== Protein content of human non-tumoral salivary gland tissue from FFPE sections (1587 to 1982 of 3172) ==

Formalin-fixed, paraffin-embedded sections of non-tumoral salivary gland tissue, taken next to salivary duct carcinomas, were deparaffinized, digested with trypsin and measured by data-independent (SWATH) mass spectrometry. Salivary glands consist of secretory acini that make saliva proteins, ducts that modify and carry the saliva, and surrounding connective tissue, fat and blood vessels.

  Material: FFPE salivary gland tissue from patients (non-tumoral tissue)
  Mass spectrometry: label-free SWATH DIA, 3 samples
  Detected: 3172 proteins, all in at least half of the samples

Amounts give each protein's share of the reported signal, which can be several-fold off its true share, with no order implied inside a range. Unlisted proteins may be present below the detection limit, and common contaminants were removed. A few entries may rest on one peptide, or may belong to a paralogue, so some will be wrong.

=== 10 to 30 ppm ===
gene	accession	description
AARS2	Q5JTZ9	Alanine--tRNA ligase, mitochondrial
ABCD3	P28288	ATP-binding cassette sub-family D member 3
ABI1	Q8IZP0	Abl interactor 1
ACP2	P11117	Lysosomal acid phosphatase
ACSF2	Q96CM8	Medium-chain acyl-CoA ligase ACSF2, mitochondrial
ACTL6A	O96019	Actin-like protein 6A
ADRM1	Q16186	Proteasomal ubiquitin receptor ADRM1
ADSS2	P30520	Adenylosuccinate synthetase isozyme 2
AGK	Q53H12	Acylglycerol kinase, mitochondrial
AGO1	Q9UL18	Protein argonaute-1
AGR2	O95994	Anterior gradient protein 2 homolog
AGRN	O00468	Agrin
AIF1	P55008	Allograft inflammatory factor 1
AIP	O00170	AH receptor-interacting protein
AKR1C2	P52895	Aldo-keto reductase family 1 member C2
AKR7A3	O95154	Aldo-keto reductase family 7 member A3
ALCAM	Q13740	CD166 antigen
ALDH1A3	P47895	Retinaldehyde dehydrogenase 3
ALG2	Q9H553	Alpha-1,3/1,6-mannosyltransferase ALG2
ALYREF	Q86V81	THO complex subunit 4
ANO10	Q9NW15	Anoctamin-10
AP2M1	Q96CW1	AP-2 complex subunit mu
ARFGAP2	Q8N6H7	ADP-ribosylation factor GTPase-activating protein 2
ARFIP1	P53367	Arfaptin-1
ARFIP2	P53365	Arfaptin-2
ARL1	P40616	ADP-ribosylation factor-like protein 1
ARL3	P36405	ADP-ribosylation factor-like protein 3
ARMC1	Q9NVT9	Armadillo repeat-containing protein 1
ARPP19	P56211	cAMP-regulated phosphoprotein 19
ASL	P04424	Argininosuccinate lyase
ASMTL	O95671	Probable bifunctional dTTP/UTP pyrophosphatase/methyltransferase protein
ATL3	Q6DD88	Atlastin-3
ATP5PF	P18859	ATP synthase peripheral stalk subunit F6, mitochondrial
ATP6V1G1	O75348	V-type proton ATPase subunit G 1
AUP1	Q9Y679	Lipid droplet-regulating VLDL assembly factor AUP1
B2M	P61769	Beta-2-microglobulin
BAG3	O95817	BAG family molecular chaperone regulator 3
BCKDHA	P12694	2-oxoisovalerate dehydrogenase subunit alpha, mitochondrial
BCS1L	Q9Y276	Mitochondrial chaperone BCS1
BID	P55957	BH3-interacting domain death agonist
BIN3	Q9NQY0	Bridging integrator 3
BUB3	O43684	Mitotic checkpoint protein BUB3
BZW2	Q9Y6E2	eIF5-mimic protein 1
C1QA	P02745	Complement C1q subcomponent subunit A
C1QB	P02746	Complement C1q subcomponent subunit B
C5	P01031	Complement C5
C6	P13671	Complement component C6
C8A	P07357	Complement component C8 alpha chain
C8G	P07360	Complement component C8 gamma chain
CAD	P27708	Multifunctional protein CAD
CAMP	P49913	Cathelicidin antimicrobial peptide
CAPRIN1	Q14444	Caprin-1
CAPS	Q13938	Calcyphosin
CARM1	Q86X55	Histone-arginine methyltransferase CARM1
CASP6	P55212	Caspase-6
CBX3	Q13185	Chromobox protein homolog 3
CD81	P60033	CD81 antigen
CEACAM6	P40199	Cell adhesion molecule CEACAM6
CFDP1	Q9UEE9	Craniofacial development protein 1
CGGBP1	Q9UFW8	CGG triplet repeat-binding protein 1
CHI3L1	P36222	Chitinase-3-like protein 1
CHMP1B	Q7LBR1	Charged multivesicular body protein 1b
CHMP4B	Q9H444	Charged multivesicular body protein 4b
CHORDC1	Q9UHD1	Cysteine and histidine-rich domain-containing protein 1
CKM	P06732	Creatine kinase M-type
CLDN3	O15551	Claudin-3
CLIP1	P30622	CAP-Gly domain-containing linker protein 1
CLUH	O75153	Clustered mitochondria protein homolog
CNN2	Q99439	Calponin-2
CNPY2	Q9Y2B0	Protein canopy homolog 2
COG3	Q96JB2	Conserved oligomeric Golgi complex subunit 3
COG7	P83436	Conserved oligomeric Golgi complex subunit 7
COL18A1	P39060	Collagen alpha-1(XVIII) chain
COL4A1	P02462	Collagen alpha-1(IV) chain
COLGALT1	Q8NBJ5	Procollagen galactosyltransferase 1
COMMD2	Q86X83	COMM domain-containing protein 2
COMT	P21964	Catechol O-methyltransferase
COPE	O14579	Coatomer subunit epsilon
COQ5	Q5HYK3	2-methoxy-6-polyprenyl-1,4-benzoquinol methylase, mitochondrial
CRAT	P43155	Carnitine O-acetyltransferase
CREG1	O75629	Protein CREG1
CRK	P46108	Adapter molecule crk
CRTC2	Q53ET0	CREB-regulated transcription coactivator 2
CSE1L	P55060	Exportin-2
CSTF3	Q12996	Cleavage stimulation factor subunit 3
CTH	P32929	Cystathionine gamma-lyase
CTHRC1	Q96CG8	Collagen triple helix repeat-containing protein 1
CUL3	Q13618	Cullin-3
CUL4B	Q13620	Cullin-4B
CUTA	O60888	Protein CutA
CYB5R2	Q6BCY4	NADH-cytochrome b5 reductase 2
CYFIP1	Q7L576	Cytoplasmic FMR1-interacting protein 1
CYP20A1	Q6UW02	Cytochrome P450 20A1
DCTN4	Q9UJW0	Dynactin subunit 4
DDX21	Q9NR30	Nucleolar RNA helicase 2
DEPTOR	Q8TB45	DEP domain-containing mTOR-interacting protein
DHX36	Q9H2U1	ATP-dependent DNA/RNA helicase DHX36
DNAJA1	P31689	DnaJ homolog subfamily A member 1
DPM1	O60762	Dolichol-phosphate mannosyltransferase subunit 1
DPP4	P27487	Dipeptidyl peptidase 4
DSG2	Q14126	Desmoglein-2
DTYMK	P23919	Thymidylate kinase
DUSP3	P51452	Dual specificity protein phosphatase 3
DYNLT1	P63172	Dynein light chain Tctex-type 1
ECI2	O75521	Enoyl-CoA delta isomerase 2
EI24	O14681	Etoposide-induced protein 2.4 homolog
EIF3D	O15371	Eukaryotic translation initiation factor 3 subunit D
EIF3M	Q7L2H7	Eukaryotic translation initiation factor 3 subunit M
EIF4G2	P78344	Eukaryotic translation initiation factor 4 gamma 2
EML3	Q32P44	Echinoderm microtubule-associated protein-like 3
ENAH	Q8N8S7	Protein enabled homolog
ENO3	P13929	Beta-enolase
EPPK1	P58107	Epiplakin
EPS8L1	Q8TE68	Epidermal growth factor receptor kinase substrate 8-like protein 1
ERG28	Q9UKR5	Ergosterol biosynthetic protein 28 homolog
ERGIC3	Q9Y282	Endoplasmic reticulum-Golgi intermediate compartment protein 3
EXOC3	O60645	Exocyst complex component 3
F12	P00748	Coagulation factor XII
FABP7	O15540	Fatty acid-binding protein, brain
FAM114A1	Q8IWE2	Protein NOXP20
FAM174B	Q3ZCQ3	Membrane protein FAM174B
FDFT1	P37268	Squalene synthase
FEN1	P39748	Flap endonuclease 1
FKBP10	Q96AY3	Peptidyl-prolyl cis-trans isomerase FKBP10
FMOD	Q06828	Fibromodulin
FNTA	P49354	Protein farnesyltransferase/geranylgeranyltransferase type-1 subunit alpha
FUT8	Q9BYC5	Alpha-(1,6)-fucosyltransferase
G3BP1	Q13283	Ras GTPase-activating protein-binding protein 1
GAK	O14976	Cyclin-G-associated kinase
GALNT7	Q86SF2	N-acetylgalactosaminyltransferase 7
GBA1	P04062	Lysosomal acid glucosylceramidase
GBE1	Q04446	1,4-alpha-glucan-branching enzyme
GBF1	Q92538	Golgi-specific brefeldin A-resistance guanine nucleotide exchange factor 1
GCLC	P48506	Glutamate--cysteine ligase catalytic subunit
GET3	O43681	ATPase GET3
GGH	Q92820	Gamma-glutamyl hydrolase
GHDC	Q8N2G8	GH3 domain-containing protein
GIMAP4	Q9NUV9	GTPase IMAP family member 4
GMPS	P49915	GMP synthase [glutamine-hydrolyzing]
GRK2	P25098	Beta-adrenergic receptor kinase 1
GSK3B	P49841	Glycogen synthase kinase-3 beta
GTF2A1	P52655	Transcription initiation factor IIA subunit 1
GUK1	Q16774	Guanylate kinase
H3C15	Q71DI3	Histone H3.2
HAAO	P46952	3-hydroxyanthranilate 3,4-dioxygenase
HDDC3	Q8N4P3	Guanosine-3',5'-bis(diphosphate) 3'-pyrophosphohydrolase MESH1
HGS	O14964	Hepatocyte growth factor-regulated tyrosine kinase substrate
HK3	P52790	Hexokinase-3
HLCS	P50747	Biotin--protein ligase
HMGCS2	P54868	Hydroxymethylglutaryl-CoA synthase, mitochondrial
HS1BP3	Q53T59	HCLS1-binding protein 3
HSDL1	Q3SXM5	Inactive hydroxysteroid dehydrogenase-like protein 1
HSPB8	Q9UJY1	Heat shock protein beta-8
HUWE1	Q7Z6Z7	E3 ubiquitin-protein ligase HUWE1
IDH3B	O43837	Isocitrate dehydrogenase [NAD] subunit beta, mitochondrial
IFI30	P13284	Gamma-interferon-inducible lysosomal thiol reductase
IFIT1	P09914	Antiviral innate immune response effector IFIT1
IGBP1	P78318	Immunoglobulin-binding protein 1
IGF2R	P11717	Cation-independent mannose-6-phosphate receptor
IGHM	P01871	Immunoglobulin heavy constant mu
IL16	Q14005	Pro-interleukin-16
ILVBL	A1L0T0	2-hydroxyacyl-CoA lyase 2
INF2	Q27J81	Inverted formin-2
IPO9	Q96P70	Importin-9
ITGAM	P11215	Integrin alpha-M
ITGAV	P06756	Integrin alpha-V
JMJD7	P0C870	Bifunctional peptidase and (3S)-lysyl hydroxylase JMJD7
KIF2A	O00139	Kinesin-like protein KIF2A
KYNU	Q16719	Kynureninase
L2HGDH	Q9H9P8	L-2-hydroxyglutarate dehydrogenase, mitochondrial
LAMTOR3	Q9UHA4	Ragulator complex protein LAMTOR3
LCN2	P80188	Neutrophil gelatinase-associated lipocalin
LETM1	O95202	Mitochondrial proton/calcium exchanger protein
LIN7C	Q9NUP9	Protein lin-7 homolog C
LONP1	P36776	Lon protease homolog, mitochondrial
LSM4	Q9Y4Z0	U6 snRNA-associated Sm-like protein LSm4
LUC7L2	Q9Y383	Putative RNA-binding protein Luc7-like 2
MACF1	Q9UPN3	Microtubule-actin cross-linking factor 1, isoforms 1/2/3/4/5
MAGED2	Q9UNF1	Melanoma-associated antigen D2
MAN2B1	O00754	Lysosomal alpha-mannosidase
MAP2K1	Q02750	Dual specificity mitogen-activated protein kinase kinase 1
MAP7	Q14244	Ensconsin
MAPRE1	Q15691	Microtubule-associated protein RP/EB family member 1
MAPT	P10636	Microtubule-associated protein tau
MAT2B	Q9NZL9	Methionine adenosyltransferase 2 subunit beta
MAVS	Q7Z434	Mitochondrial antiviral-signaling protein
MB	P02144	Myoglobin
MBOAT7	Q96N66	Membrane-bound acylglycerophosphatidylinositol O-acyltransferase MBOAT7
MCCC1	Q96RQ3	Methylcrotonoyl-CoA carboxylase subunit alpha, mitochondrial
MCM2	P49736	DNA replication licensing factor MCM2
MEN1	O00255	Menin
MGAT2	Q10469	Alpha-1,6-mannosyl-glycoprotein 2-beta-N-acetylglucosaminyltransferase
MIPEP	Q99797	Mitochondrial intermediate peptidase
MIS18BP1	Q6P0N0	Mis18-binding protein 1
MLPH	Q9BV36	Melanophilin
MMAB	Q96EY8	Corrinoid adenosyltransferase MMAB
MMS19	Q96T76	MMS19 nucleotide excision repair protein homolog
MPZ	P25189	Myelin protein P0
MRE11	P49959	Double-strand break repair protein MRE11
MRPL13	Q9BYD1	Large ribosomal subunit protein uL13m
MRPL3	P09001	Large ribosomal subunit protein uL3m
MRPL38	Q96DV4	Large ribosomal subunit protein mL38
MRPS9	P82933	Small ribosomal subunit protein uS9m
MRRF	Q96E11	Ribosome-recycling factor, mitochondrial
MTCH2	Q9Y6C9	Mitochondrial carrier homolog 2
MUC1	P15941	Mucin-1
MUC5AC	P98088	Mucin-5AC
MX1	P20591	Interferon-induced GTP-binding protein Mx1
MYLK	Q15746	Myosin light chain kinase, smooth muscle
MYO1B	O43795	Unconventional myosin-Ib
MYO6	Q9UM54	Unconventional myosin-VI
MYOM2	P54296	Myomesin-2
NAA25	Q14CX7	N-alpha-acetyltransferase 25, NatB auxiliary subunit
NAA50	Q9GZZ1	N-alpha-acetyltransferase 50
NADK2	Q4G0N4	NAD kinase 2, mitochondrial
NAMPT	P43490	Nicotinamide phosphoribosyltransferase
NAPG	Q99747	Gamma-soluble NSF attachment protein
NASP	P49321	Nuclear autoantigenic sperm protein
NBN	O60934	Nibrin
NCKAP1	Q9Y2A7	Nck-associated protein 1
NCLN	Q969V3	BOS complex subunit NCLN
NDE1	Q9NXR1	Nuclear distribution protein nudE homolog 1
NECAP2	Q9NVZ3	Adaptin ear-binding coat-associated protein 2
NECTIN2	Q92692	Nectin-2
NEK9	Q8TD19	Serine/threonine-protein kinase Nek9
NHLRC2	Q8NBF2	NHL repeat-containing protein 2
NHSL3	Q9P206	NHS-like protein 3
NIPSNAP2	O75323	Protein NipSnap homolog 2
NOP56	O00567	Nucleolar protein 56
NPLOC4	Q8TAT6	Nuclear protein localization protein 4 homolog
NSUN2	Q08J23	RNA cytosine C(5)-methyltransferase NSUN2
NUDT21	O43809	Cleavage and polyadenylation specificity factor subunit 5
NUDT5	Q9UKK9	ADP-sugar pyrophosphatase
NUMA1	Q14980	Nuclear mitotic apparatus protein 1
NUP107	P57740	Nuclear pore complex protein Nup107
NUP205	Q92621	Nuclear pore complex protein Nup205
NXF1	Q9UBU9	Nuclear RNA export factor 1
OAS3	Q9Y6K5	2'-5'-oligoadenylate synthase 3
ODR4	Q5SWX8	Protein odr-4 homolog
OPLAH	O14841	5-oxoprolinase
OSBPL5	Q9H0X9	Oxysterol-binding protein-related protein 5
PABPC4	Q13310	Polyadenylate-binding protein 4
PACS1	Q6VY07	Phosphofurin acidic cluster sorting protein 1
PACSIN3	Q9UKS6	Protein kinase C and casein kinase substrate in neurons protein 3
PADI2	Q9Y2J8	Protein-arginine deiminase type-2
PAFAH1B2	P68402	Platelet-activating factor acetylhydrolase IB subunit alpha2
PAFAH1B3	Q15102	Platelet-activating factor acetylhydrolase IB subunit alpha1
PBXIP1	Q96AQ6	Pre-B-cell leukemia transcription factor-interacting protein 1
PDE12	Q6L8Q7	2',5'-phosphodiesterase 12
PDF	Q9HBH1	Peptide deformylase, mitochondrial
PDHB	P11177	Pyruvate dehydrogenase E1 component subunit beta, mitochondrial
PDIA2	Q13087	Protein disulfide-isomerase A2
PDK3	Q15120	[Pyruvate dehydrogenase (acetyl-transferring)] kinase isozyme 3, mitochondrial
PDLIM2	Q96JY6	PDZ and LIM domain protein 2
PDLIM3	Q53GG5	PDZ and LIM domain protein 3
PDLIM7	Q9NR12	PDZ and LIM domain protein 7
PDP1	Q9P0J1	[Pyruvate dehydrogenase [acetyl-transferring]]-phosphatase 1, mitochondrial
PEF1	Q9UBV8	Peflin
PFKM	P08237	ATP-dependent 6-phosphofructokinase, muscle type
PGAM5	Q96HS1	Serine/threonine-protein phosphatase PGAM5, mitochondrial
PGM3	O95394	Phosphoacetylglucosamine mutase
PGP	A6NDG6	Glycerol-3-phosphate phosphatase
PHF5A	Q7RTV0	PHD finger-like domain-containing protein 5A
PKN2	Q16513	Serine/threonine-protein kinase N2
PKP3	Q9Y446	Plakophilin-3
PLCB3	Q01970	1-phosphatidylinositol 4,5-bisphosphate phosphodiesterase beta-3
PLCB4	Q15147	1-phosphatidylinositol 4,5-bisphosphate phosphodiesterase beta-4
PLPBP	O94903	Pyridoxal phosphate homeostasis protein
PMVK	Q15126	Phosphomevalonate kinase
PPID	Q08752	Peptidyl-prolyl cis-trans isomerase D
PPIF	P30405	Peptidyl-prolyl cis-trans isomerase F, mitochondrial
PPL	O60437	Periplakin
PPP2CA	P67775	Serine/threonine-protein phosphatase 2A catalytic subunit alpha isoform
PREB	Q9HCU5	Guanine nucleotide-exchange factor SEC12
PRKRA	O75569	Interferon-inducible double-stranded RNA-dependent protein kinase activator A
PRPF19	Q9UMS4	Pre-mRNA-processing factor 19
PRPF3	O43395	U4/U6 small nuclear ribonucleoprotein Prp3
PRPF6	O94906	Pre-mRNA-processing factor 6
PSMC5	P62195	26S proteasome regulatory subunit 8
PSMD1	Q99460	26S proteasome non-ATPase regulatory subunit 1
PSPC1	Q8WXF1	Paraspeckle component 1
PTGIS	Q16647	Prostacyclin synthase
PTGR3	Q8N4Q0	Prostaglandin reductase 3
PTMS	P20962	Parathymosin
PTPN1	P18031	Tyrosine-protein phosphatase non-receptor type 1
PTPRF	P10586	Receptor-type tyrosine-protein phosphatase F
PURB	Q96QR8	Transcriptional regulator protein Pur-beta
PYGL	P06737	Glycogen phosphorylase, liver form
PYM1	Q9BRP8	Partner of Y14 and mago
QSOX1	O00391	Sulfhydryl oxidase 1
RAB13	P51153	Ras-related protein Rab-13
RAB1A	P62820	Ras-related protein Rab-1A
RAB1B	Q9H0U4	Ras-related protein Rab-1B
RAB31	Q13636	Ras-related protein Rab-31
RAB3GAP2	Q9H2M9	Rab3 GTPase-activating protein non-catalytic subunit
RAB9A	P51151	Ras-related protein Rab-9A
RANBP2	P49792	E3 SUMO-protein ligase RanBP2
RANGAP1	P46060	Ran GTPase-activating protein 1
RBM8A	Q9Y5S9	RNA-binding protein 8A
RCC2	Q9P258	Protein RCC2
RFTN1	Q14699	Raftlin
RHOT1	Q8IXI2	Mitochondrial Rho GTPase 1
RIC8A	Q9NPQ8	Chaperone Ric-8A
RIDA	P52758	2-iminobutanoate/2-iminopropanoate deaminase
RING1	Q06587	E3 ubiquitin-protein ligase RING1
RNASE2	P10153	Non-secretory ribonuclease
RNASE3	P12724	Eosinophil cationic protein
RNF14	Q9UBS8	E3 ubiquitin-protein ligase RNF14
RNF213	Q63HN8	E3 ubiquitin-protein ligase RNF213
RPA3	P35244	Replication protein A 14 kDa subunit
RPL19	P84098	Large ribosomal subunit protein eL19
RPL31	P62899	Large ribosomal subunit protein eL31
RPL34	P49207	Large ribosomal subunit protein eL34
RPRD1B	Q9NQG5	Regulation of nuclear pre-mRNA domain-containing protein 1B
RPS29	P62273	Small ribosomal subunit protein uS14
RPS6	P62753	Small ribosomal subunit protein eS6
RTRAF	Q9Y224	RNA transcription, translation and transport factor protein
RUFY1	Q96T51	RUN and FYVE domain-containing protein 1
S100A12	P80511	Protein S100-A12
SAFB	Q15424	Scaffold attachment factor B1
SARS2	Q9NP81	Serine--tRNA ligase, mitochondrial
SART3	Q15020	Spliceosome associated factor 3, U4/U6 recycling protein
SCO1	O75880	Protein SCO1 homolog, mitochondrial
SCRIB	Q14160	Protein scribble homolog
SCRN2	Q96FV2	Secernin-2
SCYL1	Q96KG9	N-terminal kinase-like protein
SDF4	Q9BRK5	45 kDa calcium-binding protein
SEC23B	Q15437	Protein transport protein Sec23B
SEPHS1	P49903	Selenide, water dikinase 1
SEPTIN9	Q9UHD8	Septin-9
SF3B1	O75533	Splicing factor 3B subunit 1
SGSH	P51688	N-sulphoglucosamine sulphohydrolase
SHTN1	A0MZ66	Shootin-1
SIRT2	Q8IXJ6	NAD-dependent protein deacetylase sirtuin-2
SLC25A13	Q9UJS0	Electrogenic aspartate/glutamate antiporter SLC25A13, mitochondrial
SLC27A1	Q6PCB7	Long-chain fatty acid transport protein 1
SLC2A1	P11166	Solute carrier family 2, facilitated glucose transporter member 1
SLC35B2	Q8TB61	Adenosine 3'-phospho 5'-phosphosulfate transporter 1
SLC3A2	P08195	Amino acid transporter heavy chain SLC3A2
SLFN5	Q08AF3	Schlafen family member 5
SMAP1	Q8IYB5	Stromal membrane-associated protein 1
SMAP2	Q8WU79	Stromal membrane-associated protein 2
SNX1	Q13596	Sorting nexin-1
SNX2	O60749	Sorting nexin-2
SP100	P23497	Nuclear autoantigen Sp-100
SPTB	P11277	Spectrin beta chain, erythrocytic
SRRM1	Q8IYB3	Serine/arginine repetitive matrix protein 1
SRRT	Q9BXP5	Serrate RNA effector molecule homolog
SRSF10	O75494	Serine/arginine-rich splicing factor 10
SRSF4	Q08170	Serine/arginine-rich splicing factor 4
STMN1	P16949	Stathmin
STRN	O43815	Striatin
STUB1	Q9UNE7	E3 ubiquitin-protein ligase CHIP
STX12	Q86Y82	Syntaxin-12
STX5	Q13190	Syntaxin-5
SUB1	P53999	Activated RNA polymerase II transcriptional coactivator p15
SYNE3	Q6ZMZ3	Nesprin-3
TAP1	Q03518	Antigen peptide transporter 1
TBXAS1	P24557	Thromboxane-A synthase
TCERG1	O14776	Transcription elongation regulator 1
TCOF1	Q13428	Treacle protein
THBS2	P35442	Thrombospondin-2
THRAP3	Q9Y2W1	Thyroid hormone receptor-associated protein 3
TIMM44	O43615	Mitochondrial import inner membrane translocase subunit TIM44
TIMM50	Q3ZCQ8	Mitochondrial import inner membrane translocase subunit TIM50
TM9SF2	Q99805	Transmembrane 9 superfamily member 2
TMEM214	Q6NUQ4	Transmembrane protein 214
TMOD3	Q9NYL9	Tropomodulin-3
TMT1A	Q9H8H3	Thiol S-methyltransferase TMT1A
TNPO1	Q92973	Transportin-1
TOMM34	Q15785	Mitochondrial import receptor subunit TOM34
TOP1	P11387	DNA topoisomerase 1
TPMT	P51580	Thiopurine S-methyltransferase
TRA2A	Q13595	Transformer-2 protein homolog alpha
TRA2B	P62995	Transformer-2 protein homolog beta
TRIP10	Q15642	Cdc42-interacting protein 4
TSNAX	Q99598	Translin-associated protein X
TXNRD1	Q16881	Thioredoxin reductase 1, cytoplasmic
U2SURP	O15042	U2 snRNP-associated SURP motif-containing protein
UBA7	P41226	Ubiquitin-like modifier-activating enzyme 7
UBAP2L	Q14157	Ubiquitin-associated protein 2-like
UBE2L3	P68036	Ubiquitin-conjugating enzyme E2 L3
UBE3A	Q05086	Ubiquitin-protein ligase E3A
UBL5	Q9BZL1	Ubiquitin-like protein 5
UCHL3	P15374	Ubiquitin carboxyl-terminal hydrolase isozyme L3
UMPS	P11172	Uridine 5'-monophosphate synthase
USP47	Q96K76	Ubiquitin carboxyl-terminal hydrolase 47
VAC14	Q08AM6	Protein VAC14 homolog
VPS18	Q9P253	Vacuolar protein sorting-associated protein 18 homolog
VPS26A	O75436	Vacuolar protein sorting-associated protein 26A
VWF	P04275	von Willebrand factor
WASHC2A	Q641Q2	WASH complex subunit 2A
WASHC5	Q12768	WASH complex subunit 5
WBP11	Q9Y2W2	WW domain-binding protein 11
ZBTB8OS	Q8IWT0	Protein archease
ZNF706	Q9Y5V0	Zinc finger protein 706